== Portal versus cardiac plasma lipids in high-fat-fed male 129S6 mice ==

Portal vein blood carries nutrients and microbial products from the gut to the liver, whereas cardiac blood reflects the systemic circulation after hepatic processing. Both were sampled from the same high-fat-fed male 129S6 mice, and plasma lipids were compared by C8 reversed-phase LC-MS.

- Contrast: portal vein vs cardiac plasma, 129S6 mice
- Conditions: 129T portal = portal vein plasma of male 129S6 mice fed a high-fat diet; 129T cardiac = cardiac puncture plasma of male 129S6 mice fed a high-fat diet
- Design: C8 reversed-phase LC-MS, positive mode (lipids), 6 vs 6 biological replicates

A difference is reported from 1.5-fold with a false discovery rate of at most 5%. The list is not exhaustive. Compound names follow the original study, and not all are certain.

Of 152 compounds compared, none was higher and 1 lower in “129T portal” than in “129T cardiac”.

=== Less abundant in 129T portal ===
- LPE 22:6: 1.6x

Lipoprotein lipids are nearly identical at the two sites. The docosahexaenoate-containing lysophospholipid LPE 22:6 is about 1.6-fold lower in portal than in cardiac plasma.